**LOC100793920 (Vesicle tethering protein Uso1/P115-like head domain-containing protein), Glycine max**

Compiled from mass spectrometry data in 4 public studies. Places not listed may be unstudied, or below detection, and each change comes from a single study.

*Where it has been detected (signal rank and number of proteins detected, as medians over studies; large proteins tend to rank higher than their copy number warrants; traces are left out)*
  root: #1600 of 5500 (1 study)
  seed: #1800 of 3500 (1 study)
  alternative protein food: #2400 of 4300 (1 study)
  leaf: #4000 of 7200 (1 study)